Cryptococcus neoformans CNAG_00722 – Large ribosomal subunit protein bL27m

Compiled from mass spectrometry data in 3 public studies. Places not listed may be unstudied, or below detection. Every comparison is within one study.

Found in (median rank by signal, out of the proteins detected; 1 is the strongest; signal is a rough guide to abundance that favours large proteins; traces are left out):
cultured cells: no. 1300 of 3500 (2 studies)

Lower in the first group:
DMEM at 37°C and 5% CO2 vs YPD at 30°C, wild type [Cryptococcus neoformans KN99 cells]: quantified only in WT YPD (n=4)
hypervirulent isolate UgCl422 vs reference strain KN99α [Cryptococcus neoformans serotype A strains cultured in YPD broth]: 2.7× (n=4)

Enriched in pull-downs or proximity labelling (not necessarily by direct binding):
Dnj4-HA pull-down vs untagged wild-type control [anti-HA pull-downs from Cryptococcus neoformans var. grubii H99 cells grown in YPD]: 2.3× (n=2)